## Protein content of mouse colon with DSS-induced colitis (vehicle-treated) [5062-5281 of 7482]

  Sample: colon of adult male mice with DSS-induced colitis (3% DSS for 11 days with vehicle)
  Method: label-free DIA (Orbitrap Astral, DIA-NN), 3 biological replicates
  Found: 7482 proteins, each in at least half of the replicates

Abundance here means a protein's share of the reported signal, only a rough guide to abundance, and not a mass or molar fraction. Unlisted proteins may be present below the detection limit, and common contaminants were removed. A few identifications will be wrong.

Rrs1 [Q9CYH6]: 9.2 ppm; Trappc10 [Q3TLI0]: 9.2 ppm; F8a1 [Q00558]: 9.2 ppm; Mrpl30 [Q9D7N6]: 9.2 ppm; Paip2b [Q91W45]: 9.2 ppm; Nfatc2 [Q60591]: 9.2 ppm; Stx18 [Q8VDS8]: 9.2 ppm; Tcn2 [O88968]: 9.2 ppm; Rflnb [Q5SVD0]: 9.2 ppm; Mettl13 [Q91YR5]: 9.2 ppm; Arhgef18 [Q6P9R4]: 9.2 ppm; Derl2 [Q8BNI4]: 9.2 ppm; Cyp4b1 [Q64462]: 9.1 ppm; Qsox2 [Q3TMX7]: 9.1 ppm; Lemd3 [Q9WU40]: 9.1 ppm; Apod [P51910]: 9.1 ppm; Ints4 [Q8CIM8]: 9.1 ppm; Pgs1 [Q8BHF7]: 9.1 ppm; Sbspon [Q3UPR9]: 9.1 ppm; Calcrl [Q9R1W5]: 9.1 ppm; Rpp25l [Q99JH1]: 9.1 ppm; Arvcf [P98203]: 9.1 ppm; Spg21 [Q9CQC8]: 9.1 ppm; Ggact [Q923B0]: 9.1 ppm; Znf622 [Q91VY9]: 9.1 ppm; Cd93 [O89103]: 9.1 ppm; Tgfbr2 [Q62312]: 9.1 ppm; Wipi2 [Q80W47]: 9.1 ppm.
Utp15 [Q8C7V3]: 9.1 ppm; Ccdc43 [Q9CR29]: 9 ppm; Ubr2 [Q6WKZ8]: 9 ppm; Cdc42ep4 [Q9JM96]: 9 ppm; Pi4kb [Q8BKC8]: 9 ppm; Ube2b [P63147]: 9 ppm; Khdrbs3 [Q9R226]: 9 ppm; Znf512 [Q69Z99]: 9 ppm; Polb [Q8K409]: 9 ppm; St3gal6 [Q8VIB3]: 9 ppm; Tcf25 [Q8R3L2]: 9 ppm; Slc4a10 [Q5DTL9]: 9 ppm; Taok1 [Q5F2E8]: 9 ppm; Ccdc127 [Q3TC33]: 9 ppm; Rbm4b [Q8VE92]: 9 ppm; Las1l [A2BE28]: 9 ppm; Fut4 [Q11127]: 9 ppm; Kank1 [E9Q238]: 9 ppm; Bcar1 [Q61140]: 9 ppm; Akt2 [Q60823]: 8.9 ppm; Ddhd2 [Q80Y98]: 8.9 ppm; Stk38l [Q7TSE6]: 8.9 ppm; Prxl2b [Q9DB60]: 8.9 ppm; Bcl10 [Q9Z0H7]: 8.9 ppm; Cblb [Q3TTA7]: 8.9 ppm; Pum3 [Q8BKS9]: 8.9 ppm; Herc2 [Q4U2R1]: 8.9 ppm; Kbtbd11 [Q8BNW9]: 8.9 ppm.
Osgep [A0A0R4J1Y3]: 8.9 ppm; Ccnh [Q61458]: 8.9 ppm; Ern2 [Q9Z2E3]: 8.9 ppm; Mrpl16 [Q99N93]: 8.9 ppm; Nup88 [Q8CEC0]: 8.9 ppm; Rassf2 [Q8BMS9]: 8.9 ppm; Oxr1 [Q4KMM3]: 8.8 ppm; Osbpl11 [Q8CI95]: 8.8 ppm; Isg20 [Q9JL16]: 8.8 ppm; Rasa1 [E9PYG6]: 8.8 ppm; Bacc1 [Q9DCT6]: 8.8 ppm; Trpm4 [Q7TN37]: 8.8 ppm; D17h6s53e [Q9Z1R4]: 8.8 ppm; Chlsn [Q9CXL3]: 8.8 ppm; Ppt2 [O35448]: 8.8 ppm; Myl10 [E9QNY3]: 8.8 ppm; Blnk [Q9QUN3]: 8.8 ppm; Thada [A8C756]: 8.8 ppm; Cebpz [A0A0R4J046]: 8.8 ppm; Nckipsd [Q9ESJ4]: 8.8 ppm; Nfyb [P63139]: 8.8 ppm; Uxt [Q9WTZ0]: 8.8 ppm; Selenos [Q9BCZ4]: 8.8 ppm; Rbm26 [Q6NZN0]: 8.8 ppm; Q8VE95 (UPF0598 protein C8orf82 homolog): 8.8 ppm; Edc3 [Q8K2D3]: 8.7 ppm; Phyh [O35386]: 8.7 ppm; Cpt1c [Q8BGD5]: 8.7 ppm.
Znf593 [Q9DB42]: 8.7 ppm; Ddx60 [E9PZQ1]: 8.7 ppm; Mcm3ap [Q9WUU9]: 8.7 ppm; Mep1b [Q61847]: 8.7 ppm; Pus7 [Q91VU7]: 8.7 ppm; COA4 [Q8BT51]: 8.7 ppm; Ankhd1 [E9PUR0]: 8.7 ppm; Pus10 [Q9D3U0]: 8.7 ppm; Ythdf1 [P59326]: 8.7 ppm; Ube2j1 [Q9JJZ4]: 8.7 ppm; P10404 (MLV-related proviral Env polyprotein): 8.7 ppm; Erlec1 [Q8VEH8]: 8.7 ppm; Bicdl2 [Q8CHW5]: 8.7 ppm; Shfl [Q8CAK3]: 8.7 ppm; Armt1 [A6H630]: 8.6 ppm; Plekha1 [Q8BUL6]: 8.6 ppm; Polr2m [Q6P6I6]: 8.6 ppm; Iba57 [Q8CAK1]: 8.6 ppm; Eipr1 [Q8K0G5]: 8.6 ppm; Ube2f [Q9CY34]: 8.6 ppm; Gsdmc4 [Q3TR54]: 8.6 ppm; Plod2 [E9Q718]: 8.6 ppm; Atad2b [E9Q166]: 8.6 ppm; Plcb4 [Q91UZ1]: 8.6 ppm; H2-DMb2 [Q31099]: 8.6 ppm; Nt5dc1 [Q8C5P5]: 8.6 ppm; Ints11 [Q9CWS4]: 8.6 ppm; Gm1123 [Q1RME4]: 8.5 ppm.
Ndufaf7 [Q9CWG8]: 8.5 ppm; Ppil2 [Q9D787]: 8.5 ppm; Arhgap21 [Q6DFV3]: 8.5 ppm; Slc7a14 [Q8BXR1]: 8.5 ppm; Tbl3 [Q8C4J7]: 8.5 ppm; Dnajc19 [Q9CQV7]: 8.5 ppm; Dock11 [A2AF47]: 8.5 ppm; Taf2 [Q8C176]: 8.5 ppm; Znfx1 [Q8R151]: 8.5 ppm; Pip4p1 [Q3TWL2]: 8.5 ppm; Srbd1 [Q497V5]: 8.5 ppm; Alg11 [Q3TZM9]: 8.5 ppm; Tnfaip2 [Q61333]: 8.4 ppm; Dpf2 [Q61103]: 8.4 ppm; Kpna1 [Q60960]: 8.4 ppm; Nfix [P70257]: 8.4 ppm; S100b [P50114]: 8.4 ppm; Pex5 [O09012]: 8.4 ppm; Stab1 [G3X973]: 8.4 ppm; Elf3 [Q3UPW2]: 8.4 ppm; Nol3 [Q9D1X0]: 8.4 ppm; Trmt2a [Q8BNV1]: 8.4 ppm; Fads3 [Q9JJE7]: 8.4 ppm; Arhgef11 [Q68FM7]: 8.4 ppm; Tango2 [P54797]: 8.4 ppm; Spout1 [Q3UHX9]: 8.4 ppm; Adi1 [Q99JT9]: 8.4 ppm; Prr14 [Q7TPN9]: 8.4 ppm.
Aplp2 [Q06335]: 8.4 ppm; Arl6ip6 [Q8BH07]: 8.4 ppm; Nefl [P08551]: 8.3 ppm; Nos3 [P70313]: 8.3 ppm; Dnttip2 [Q8R2M2]: 8.3 ppm; C2cd2l [Q80X80]: 8.3 ppm; Exog [Q8C163]: 8.3 ppm; Ptprj [Q64455]: 8.3 ppm; Coq6 [Q8R1S0]: 8.3 ppm; Ltv1 [Q6NSQ7]: 8.3 ppm; Apobr [Q8VBT6]: 8.3 ppm; Chp2 [Q9D869]: 8.3 ppm; Ifrd2 [Q9D8U0]: 8.3 ppm; Spn [P15702]: 8.3 ppm; Cadps2 [Q8BYR5]: 8.3 ppm; Map4k5 [Q8BPM2]: 8.3 ppm; Kat7 [A0AA74KSS6]: 8.3 ppm; Yes1 [Q04736]: 8.3 ppm; Rnaseh2a [Q9CWY8]: 8.3 ppm; Dap [Q91XC8]: 8.3 ppm; Armc6 [Q8BNU0]: 8.2 ppm; Usp48 [Q3V0C5]: 8.2 ppm; Ecm1 [Q61508]: 8.2 ppm; Hps5 [P59438]: 8.2 ppm; Mrpl54 [Q9CPW3]: 8.2 ppm; Fam91a1 [Q3UVG3]: 8.2 ppm; Ccdc50 [A0A668KL36]: 8.2 ppm; Guf1 [Q8C3X4]: 8.2 ppm.
Cdyl [Q9WTK2]: 8.2 ppm; Crp [P14847]: 8.2 ppm; Samd4a [Q8CBY1]: 8.2 ppm; Adss1 [P28650]: 8.2 ppm; Arg2 [O08691]: 8.2 ppm; Rab11fip1 [E9Q8L9]: 8.2 ppm; Trim26 [Q99PN3]: 8.2 ppm; Pex26 [Q8BGI5]: 8.2 ppm; Inmt [P40936]: 8.2 ppm; Tbc1d2b [Q3U0J8]: 8.2 ppm; Baiap2l2 [Q80Y61]: 8.2 ppm; Trappc4 [Q9ES56]: 8.1 ppm; Myo5c [E9Q1F5]: 8.1 ppm; Gimap9 [G3X987]: 8.1 ppm; Pank4 [Q80YV4]: 8.1 ppm; Papola [Q61183]: 8.1 ppm; Wdr3 [Q8BHB4]: 8.1 ppm; Optn [Q8K3K8]: 8.1 ppm; Slc44a3 [Q921V7]: 8.1 ppm; Chi3l1 [Q61362]: 8.1 ppm; Nubp1 [Q9R060]: 8.1 ppm; Slc12a8 [Q8VI23]: 8.1 ppm; Ubn2 [Q80WC1]: 8.1 ppm; Arhgap26 [Q6ZQ82]: 8 ppm; Cutc [Q9D8X1]: 8 ppm; Cemip [Q8BI06]: 8 ppm; Stat5b [P42232]: 8 ppm; Hs2st1 [Q8R3H7]: 8 ppm.
Pom121 [Q8K3Z9]: 8 ppm; Pno1 [Q9CPS7]: 8 ppm; Q8K039 (Uncharacterized protein KIAA1143 homolog): 8 ppm; Snca [O55042]: 8 ppm; Terf2 [O35144]: 8 ppm; Dmtn [Q9WV69]: 8 ppm; Pbld2 [Q9CXN7]: 8 ppm; Phf11 [A6H5X4]: 7.9 ppm; Zc3h4 [Q6ZPZ3]: 7.9 ppm; Farp2 [Q91VS8]: 7.9 ppm; Ttc5 [Q99LG4]: 7.9 ppm; Mecom [P14404]: 7.9 ppm; Thnsl2 [Q80W22]: 7.9 ppm; Ppp1r11 [Q8K1L5]: 7.9 ppm; Olfml3 [A0A0R4J086]: 7.9 ppm; Psmg4 [P0C7N9]: 7.9 ppm; Vamp4 [O70480]: 7.9 ppm; Ehbp1l1 [E9QP49]: 7.9 ppm; Cadm3 [Q99N28]: 7.9 ppm; Anapc5 [Q8BTZ4]: 7.9 ppm; Celsr1 [O35161]: 7.9 ppm; Yrdc [Q3U5F4]: 7.9 ppm; P33monox [Q9DBN4]: 7.9 ppm; Cdk6 [Q64261]: 7.8 ppm.